Title: PF3D7_0928100 (Enkurin domain-containing protein) in Plasmodium falciparum

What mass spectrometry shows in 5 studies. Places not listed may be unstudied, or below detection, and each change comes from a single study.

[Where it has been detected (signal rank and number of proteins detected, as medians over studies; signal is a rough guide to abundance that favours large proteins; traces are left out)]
cultured cells; rank 900 of 4100 (1 study)
stage V gametocytes; rank 700 of 2300 (1 study)
gametocytes; rank 2000 of 4300 (1 study)

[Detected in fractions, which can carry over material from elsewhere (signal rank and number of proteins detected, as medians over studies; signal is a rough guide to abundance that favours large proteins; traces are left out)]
gametocytes, 45-60% sucrose fraction; rank 420 of 1700 (1 study)

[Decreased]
DPL deletion vs wild type, day 6, in Plasmodium falciparum IGP2 gametocytes in cultured human red blood cells: 2.9× (n=4)
DPL deletion vs wild type, day 9, in Plasmodium falciparum IGP2 gametocytes in cultured human red blood cells: 2× (n=4)
DPL deletion vs wild type, day 12, in Plasmodium falciparum IGP2 gametocytes in cultured human red blood cells: 1.9× (n=4)

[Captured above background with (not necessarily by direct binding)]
SPM3-BirA*-GFP pull-down vs parental control pull-down, in streptavidin pull-downs from Plasmodium falciparum 3D7-iGP stage III gametocytes grown in human erythrocytes: 3.4× (n=3)
Pfs230-FLAG pull-down vs wild-type (untagged) pull-down, in anti-FLAG pull-downs from stage V gametocytes of Plasmodium falciparum NF54/iGP2: 2.5× (n=3)